saeg-1 (Suppressor of activated egl-4 protein 1) in Caenorhabditis elegans

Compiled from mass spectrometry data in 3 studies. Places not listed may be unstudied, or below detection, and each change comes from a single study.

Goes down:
• cisplatin (300 ug/ml, 6 h) vs untreated, in 1-day-old adult Caenorhabditis elegans wild-type worms: 1.9-fold (n=4)
• cisplatin (300 ug/ml, 6 h) vs untreated, in sek-1 mutants, in 1-day-old adult Caenorhabditis elegans sek-1 mutant worms: 1.9-fold (n=4)

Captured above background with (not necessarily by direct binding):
• DAF-16::TurboID pull-down in daf-2(e1370) vs control line pull-down, in streptavidin pull-downs of biotinylated proteins from whole Caenorhabditis elegans animals: quantified only in DAF-16 daf-2 (n=3)

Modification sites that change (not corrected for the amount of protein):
• T91 phosphorylation (Q20733): daf-15 knockdown vs control, in L1 larvae of Caenorhabditis elegans: 2.5-fold lower (n=10)